# Tsen2 tRNA-splicing endonuclease subunit Sen2 in Rattus norvegicus

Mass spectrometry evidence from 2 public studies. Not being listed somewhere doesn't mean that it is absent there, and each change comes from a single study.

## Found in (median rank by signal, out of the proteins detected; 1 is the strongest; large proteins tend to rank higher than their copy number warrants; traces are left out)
- heart primordium  rank 4900 of 7200 (1 study)

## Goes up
- 3 days of differentiation vs undifferentiated myoblasts, in membrane-enriched fraction of rat L6 myoblast cell line differentiated into myotubes: 1.5x (n=3)
- 7-day myotubes vs undifferentiated myoblasts, in membrane-enriched fraction of rat L6 myoblast cell line differentiated into myotubes: 1.8x (n=3)